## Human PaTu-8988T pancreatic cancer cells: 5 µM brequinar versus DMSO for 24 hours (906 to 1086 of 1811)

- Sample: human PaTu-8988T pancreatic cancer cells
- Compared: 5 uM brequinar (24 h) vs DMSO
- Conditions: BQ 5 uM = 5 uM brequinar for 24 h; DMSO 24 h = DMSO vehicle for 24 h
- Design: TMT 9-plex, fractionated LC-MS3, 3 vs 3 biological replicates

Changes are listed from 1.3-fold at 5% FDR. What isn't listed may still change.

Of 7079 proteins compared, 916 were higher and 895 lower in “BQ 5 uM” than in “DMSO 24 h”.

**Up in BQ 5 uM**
Coiled-coil domain-containing protein 82 (CCDC82): 1.4-fold, 3/3 agree; Cathepsin Z (CTSZ): 1.4-fold, 3/3 agree; Enoyl-CoA delta isomerase 1, mitochondrial (ECI1): 1.4-fold, 3/3 agree; Centromere protein V (CENPV): 1.4-fold, 3/3 agree; Palmitoyltransferase ZDHHC8 (ZDHHC8): 1.4-fold, 3/3 agree; Protein PET100 homolog, mitochondrial (PET100): 1.4-fold, 3/3 agree; Patatin-like phospholipase domain-containing protein 6 (PNPLA6): 1.4-fold, 3/3 agree; Ras-related protein Rap-2a (RAP2A): 1.4-fold, 3/3 agree; Lysosomal acid phosphatase (ACP2): 1.4-fold, 3/3 agree.
Pleckstrin homology domain-containing family M member 2 (PLEKHM2): 1.4-fold, 3/3 agree; Surfeit locus protein 1 (SURF1): 1.4-fold, 3/3 agree; Guanine nucleotide-binding protein G(I)/G(S)/G(T) subunit beta-2 (GNB2): 1.4-fold, 3/3 agree; Zinc finger Ran-binding domain-containing protein 2 (ZRANB2): 1.4-fold, 3/3 agree; Isocitrate dehydrogenase [NAD] subunit gamma, mitochondrial (IDH3G): 1.4-fold, 3/3 agree; Ribosome assembly protein METTL17, mitochondrial (METTL17): 1.4-fold, 3/3 agree; 1-acyl-sn-glycerol-3-phosphate acyltransferase alpha (AGPAT1): 1.4-fold, 3/3 agree; Protein phosphatase 1 regulatory subunit 3E (PPP1R3E): 1.4-fold, 3/3 agree; 5'-3' exonuclease PLD3 (PLD3): 1.4-fold, 3/3 agree.
3-ketoacyl-CoA thiolase, peroxisomal (ACAA1): 1.4-fold, 3/3 agree; Delta-1-pyrroline-5-carboxylate dehydrogenase, mitochondrial (ALDH4A1): 1.4-fold, 3/3 agree; Membrane-associated progesterone receptor component 1 (PGRMC1): 1.4-fold, 3/3 agree; Homeobox and leucine zipper protein Homez (HOMEZ): 1.4-fold, 3/3 agree; Zinc finger protein neuro-d4 (DPF1): 1.4-fold, 3/3 agree; Lysophospholipid acyltransferase LPCAT4 (LPCAT4): 1.4-fold, 3/3 agree; HIRA-interacting protein 3 (HIRIP3): 1.4-fold, 3/3 agree; Protein FAM162A (FAM162A): 1.4-fold, 3/3 agree; Branched-chain-amino-acid aminotransferase, mitochondrial (BCAT2): 1.4-fold, 3/3 agree.
Beta-hexosaminidase subunit beta (HEXB): 1.4-fold, 3/3 agree; Very long-chain specific acyl-CoA dehydrogenase, mitochondrial (ACADVL): 1.4-fold, 3/3 agree; 5-phosphohydroxy-L-lysine phospho-lyase (PHYKPL): 1.4-fold, 3/3 agree; Cytochrome c oxidase subunit 5B, mitochondrial (COX5B): 1.4-fold, 3/3 agree; tRNA pseudouridine synthase-like 1 (PUSL1): 1.4-fold, 3/3 agree; Protein FAM234A (FAM234A): 1.4-fold, 3/3 agree; Protein NipSnap homolog 2 (NIPSNAP2): 1.4-fold, 3/3 agree; Reticulon-3 (RTN3): 1.4-fold, 3/3 agree; Malate dehydrogenase, mitochondrial (MDH2): 1.4-fold, 3/3 agree.
ATP synthase F(1) complex subunit gamma, mitochondrial (ATP5F1C): 1.4-fold, 3/3 agree; Adenylate cyclase type 3 (ADCY3): 1.4-fold, 3/3 agree; 45 kDa calcium-binding protein (SDF4): 1.4-fold, 3/3 agree; Zinc finger protein ZXDC (ZXDC): 1.4-fold, 3/3 agree; CD276 antigen (CD276): 1.4-fold, 3/3 agree; Retinol dehydrogenase 11 (RDH11): 1.4-fold, 3/3 agree; Pancreatic progenitor cell differentiation and proliferation factor (PPDPF): 1.4-fold, 3/3 agree; Core histone macro-H2A.1 (MACROH2A1): 1.4-fold, 3/3 agree; F5GXC8_HUMAN Succinyl-CoA ligase (SUCLA2): 1.4-fold, 3/3 agree.
Neutral cholesterol ester hydrolase 1 (NCEH1): 1.4-fold, 3/3 agree; Endoplasmic reticulum metallopeptidase 1 (ERMP1): 1.4-fold, 3/3 agree; Cytochrome c (CYCS): 1.4-fold, 3/3 agree; DnaJ homolog subfamily C member 25 (DNAJC25): 1.4-fold, 3/3 agree; Transcription regulator protein BACH1 (BACH1): 1.4-fold, 3/3 agree; Striatin-interacting protein 2 (STRIP2): 1.4-fold, 3/3 agree; N-acetyllactosaminide beta-1,3-N-acetylglucosaminyltransferase 2 (B3GNT2): 1.4-fold, 3/3 agree; Lanosterol synthase (LSS): 1.4-fold, 3/3 agree; 5'-nucleotidase domain-containing protein 3 (NT5DC3): 1.4-fold, 3/3 agree.
Charged multivesicular body protein 2a (CHMP2A): 1.4-fold, 3/3 agree; Lamina-associated polypeptide 2, isoform alpha (TMPO): 1.4-fold, 3/3 agree; Heat shock protein beta-8 (HSPB8): 1.4-fold, 3/3 agree; NADH dehydrogenase [ubiquinone] flavoprotein 1, mitochondrial (NDUFV1): 1.4-fold, 3/3 agree; Beta-glucuronidase (GUSB): 1.4-fold, 3/3 agree; Small VCP/p97-interacting protein (SVIP): 1.4-fold, 3/3 agree; Kynurenine/alpha-aminoadipate aminotransferase, mitochondrial (AADAT): 1.4-fold, 3/3 agree; TAF5-like RNA polymerase II p300/CBP-associated factor-associated factor 65 kDa subunit 5L (TAF5L): 1.4-fold, 3/3 agree; Mitochondrial dicarboxylate carrier (SLC25A10): 1.4-fold, 3/3 agree.
Piezo-type mechanosensitive ion channel component 1 (PIEZO1): 1.4-fold, 3/3 agree; NADH dehydrogenase [ubiquinone] 1 alpha subcomplex subunit 13 (NDUFA13): 1.4-fold, 3/3 agree; Carboxypeptidase D (CPD): 1.4-fold, 3/3 agree; Ras-related protein Rab-9A (RAB9A): 1.4-fold, 3/3 agree; 3-hydroxyisobutyrate dehydrogenase, mitochondrial (HIBADH): 1.4-fold, 3/3 agree; Corrinoid adenosyltransferase MMAB (MMAB): 1.4-fold, 3/3 agree; Hyccin (HYCC1): 1.4-fold, 3/3 agree; Proton-coupled folate transporter (SLC46A1): 1.4-fold, 3/3 agree; Ganglioside GM2 activator (GM2A): 1.4-fold, 3/3 agree.
3-hydroxyisobutyryl-CoA hydrolase, mitochondrial (HIBCH): 1.4-fold, 3/3 agree; Keratin, type I cytoskeletal 18 (KRT18): 1.4-fold, 3/3 agree; Mitochondrial thiamine pyrophosphate carrier (SLC25A19): 1.4-fold, 3/3 agree; NADH dehydrogenase [ubiquinone] 1 alpha subcomplex subunit 2 (NDUFA2): 1.4-fold, 3/3 agree; Mitochondrial carrier homolog 2 (MTCH2): 1.4-fold, 3/3 agree; Myosin phosphatase Rho-interacting protein (MPRIP): 1.4-fold, 3/3 agree; NPC intracellular cholesterol transporter 2 (NPC2): 1.4-fold, 3/3 agree; Sterol regulatory element-binding protein cleavage-activating protein (SCAP): 1.4-fold, 3/3 agree; p53 apoptosis effector related to PMP-22 (PERP): 1.4-fold, 3/3 agree.
Catechol O-methyltransferase domain-containing protein 1 (COMTD1): 1.4-fold, 3/3 agree; Fanconi anemia core complex-associated protein 100 (FAAP100): 1.4-fold, 3/3 agree; Pyruvate dehydrogenase E1 component subunit alpha, somatic form, mitochondrial (PDHA1): 1.4-fold, 3/3 agree; Myeloid-derived growth factor (MYDGF): 1.4-fold, 3/3 agree; Pyruvate carboxylase, mitochondrial (PC): 1.4-fold, 3/3 agree; Cathepsin B (CTSB): 1.4-fold, 3/3 agree; Protein transport protein Sec61 subunit alpha isoform 2 (SEC61A2): 1.4-fold, 3/3 agree; Kinesin-like protein KIF20A (KIF20A): 1.4-fold, 3/3 agree; Leukocyte surface antigen CD47 (CD47): 1.4-fold, 3/3 agree.
Mitochondrial Rho GTPase 1 (RHOT1): 1.4-fold, 3/3 agree.

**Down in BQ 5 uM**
Regulator of G-protein signaling 12 (RGS12): 1.5-fold, 3/3 agree; DNA-binding protein SATB2 (SATB2): 1.5-fold, 3/3 agree; E3 ubiquitin-protein ligase SHPRH (SHPRH): 1.5-fold, 3/3 agree; Gephyrin (GPHN): 1.5-fold, 3/3 agree; Phosphoserine phosphatase (PSPH): 1.5-fold, 3/3 agree; Large ribosomal subunit protein eL42 (RPL36A): 1.5-fold, 3/3 agree; Translationally-controlled tumor protein (TPT1): 1.5-fold, 3/3 agree; Tyrosine--tRNA ligase, cytoplasmic (YARS1): 1.5-fold, 3/3 agree; Centrosomal protein of 57 kDa (CEP57): 1.5-fold, 3/3 agree; U3 small nucleolar RNA-associated protein 25 homolog (UTP25): 1.5-fold, 3/3 agree; Nonsense-mediated mRNA decay factor SMG7 (SMG7): 1.5-fold, 3/3 agree; Kinetochore protein Nuf2 (NUF2): 1.5-fold, 3/3 agree; Cysteine protease ATG4B (ATG4B): 1.5-fold, 3/3 agree; Caprin-1 (CAPRIN1): 1.5-fold, 3/3 agree; E3 ubiquitin-protein ligase SMURF1 (SMURF1): 1.5-fold, 3/3 agree; Nuclear receptor coactivator 2 (NCOA2): 1.5-fold, 3/3 agree; WD repeat and FYVE domain-containing protein 3 (WDFY3): 1.5-fold, 3/3 agree; Protein BANP (BANP): 1.5-fold, 3/3 agree.
La-related protein 4B (LARP4B): 1.5-fold, 3/3 agree; Large ribosomal subunit protein eL32 (RPL32): 1.5-fold, 3/3 agree; Large ribosomal subunit protein uL1 (RPL10A): 1.5-fold, 3/3 agree; Large ribosomal subunit protein eL29 (RPL29): 1.5-fold, 3/3 agree; Intraflagellar transport protein 74 homolog (IFT74): 1.5-fold, 3/3 agree; DCN1-like protein 5 (DCUN1D5): 1.5-fold, 3/3 agree; N-alpha-acetyltransferase 40 (NAA40): 1.5-fold, 3/3 agree; Rhophilin-2 (RHPN2): 1.4-fold, 3/3 agree; Large ribosomal subunit protein uL15 (RPL27A): 1.4-fold, 3/3 agree; tRNA:m(4)X modification enzyme TRM13 homolog (TRMT13): 1.4-fold, 3/3 agree; Ribosome biogenesis protein BRX1 homolog (BRIX1): 1.4-fold, 3/3 agree; Eukaryotic elongation factor 2 kinase (EEF2K): 1.4-fold, 3/3 agree; Vasculin (GPBP1): 1.4-fold, 3/3 agree; Transport and Golgi organization protein 6 homolog (TANGO6): 1.4-fold, 3/3 agree; Dymeclin (DYM): 1.4-fold, 3/3 agree; Poly(A)-specific ribonuclease PARN (PARN): 1.4-fold, 3/3 agree; SAYSvFN domain-containing protein 1 (SAYSD1): 1.4-fold, 3/3 agree; Large ribosomal subunit protein uL4 (RPL4): 1.4-fold, 3/3 agree.
E3 ubiquitin-protein ligase UBR2 (UBR2): 1.4-fold, 3/3 agree; DNA polymerase kappa (POLK): 1.4-fold, 3/3 agree; Threonylcarbamoyladenosine tRNA methylthiotransferase (CDKAL1): 1.4-fold, 3/3 agree; Large ribosomal subunit protein eL21 (RPL21): 1.4-fold, 3/3 agree; Kelch-like ECH-associated protein 1 (KEAP1): 1.4-fold, 3/3 agree; AN1-type zinc finger protein 2B (ZFAND2B): 1.4-fold, 3/3 agree; Large ribosomal subunit protein eL24 (RPL24): 1.4-fold, 3/3 agree; Ubiquitin carboxyl-terminal hydrolase 8 (USP8): 1.4-fold, 3/3 agree; Basement membrane-specific heparan sulfate proteoglycan core protein (HSPG2): 1.4-fold, 3/3 agree; Centriolin (CNTRL): 1.4-fold, 3/3 agree; Glucocorticoid receptor (NR3C1): 1.4-fold, 3/3 agree; 28S rRNA (uridine-N(3))-methyltransferase (SPOUT1): 1.4-fold, 3/3 agree; Peptidyl-prolyl cis-trans isomerase-like 3 (PPIL3): 1.4-fold, 3/3 agree; Retinoblastoma-like protein 2 (RBL2): 1.4-fold, 3/3 agree; mRNA-capping enzyme (RNGTT): 1.4-fold, 3/3 agree; Rho GTPase-activating protein 31 (ARHGAP31): 1.4-fold, 3/3 agree; Large ribosomal subunit protein eL30 (RPL30): 1.4-fold, 3/3 agree; DNA mismatch repair protein Mlh3 (MLH3): 1.4-fold, 3/3 agree.
Jouberin (AHI1): 1.4-fold, 3/3 agree; Small ribosomal subunit protein uS3 (RPS3): 1.4-fold, 3/3 agree; snRNA-activating protein complex subunit 1 (SNAPC1): 1.4-fold, 3/3 agree; Pre-mRNA-splicing factor CWC25 homolog (CWC25): 1.4-fold, 3/3 agree; Ankyrin repeat domain-containing protein 11 (ANKRD11): 1.4-fold, 3/3 agree; Small ribosomal subunit protein eS19 (RPS19): 1.4-fold, 3/3 agree; ATP-dependent RNA helicase DDX3X (DDX3X): 1.4-fold, 3/3 agree; WD repeat-containing protein 37 (WDR37): 1.4-fold, 3/3 agree; E3 ubiquitin-protein ligase Praja-2 (PJA2): 1.4-fold, 3/3 agree; Kinesin-like protein KIF3A (KIF3A): 1.4-fold, 3/3 agree; F-box only protein 11 (FBXO11): 1.4-fold, 3/3 agree; GTP-binding protein 2 (GTPBP2): 1.4-fold, 3/3 agree; Short transient receptor potential channel 4-associated protein (TRPC4AP): 1.4-fold, 3/3 agree; Ras GTPase-activating protein 1 (RASA1): 1.4-fold, 3/3 agree; DNA/RNA-binding protein KIN17 (KIN): 1.4-fold, 3/3 agree; E3 ubiquitin-protein ligase SMURF2 (SMURF2): 1.4-fold, 3/3 agree; DENN domain-containing protein 4C (DENND4C): 1.4-fold, 3/3 agree; ER degradation-enhancing alpha-mannosidase-like protein 3 (EDEM3): 1.4-fold, 3/3 agree.
Transcription factor TFIIIB component B'' homolog (BDP1): 1.4-fold, 3/3 agree; Mitochondrial 10-formyltetrahydrofolate dehydrogenase (ALDH1L2): 1.4-fold, 3/3 agree; UBX domain-containing protein 8 (UBXN8): 1.4-fold, 3/3 agree; Phosphoserine aminotransferase (PSAT1): 1.4-fold, 3/3 agree; Serine/threonine-protein kinase SIK3 (SIK3): 1.4-fold, 3/3 agree; Histone deacetylase 4 (HDAC4): 1.4-fold, 3/3 agree; Small ribosomal subunit protein eS7 (RPS7): 1.4-fold, 3/3 agree; Small ribosomal subunit protein eS28 (RPS28): 1.4-fold, 3/3 agree; Nuclear factor of activated T-cells, cytoplasmic 2 (NFATC2): 1.4-fold, 3/3 agree; Ankyrin repeat domain-containing protein 26 (ANKRD26): 1.4-fold, 3/3 agree; Small ribosomal subunit protein uS10 (RPS20): 1.4-fold, 3/3 agree; Elongation factor 2 (EEF2): 1.4-fold, 3/3 agree; Breast cancer type 2 susceptibility protein (BRCA2): 1.4-fold, 3/3 agree; Large ribosomal subunit protein uL29 (RPL35): 1.4-fold, 3/3 agree; Leucine-rich repeat and calponin homology domain-containing protein 1 (LRCH1): 1.4-fold, 3/3 agree; Rho GTPase-activating protein 23 (ARHGAP23): 1.4-fold, 3/3 agree; Regulator of telomere elongation helicase 1 (RTEL1): 1.4-fold, 3/3 agree; SLIT-ROBO Rho GTPase-activating protein 2 (SRGAP2): 1.4-fold, 3/3 agree.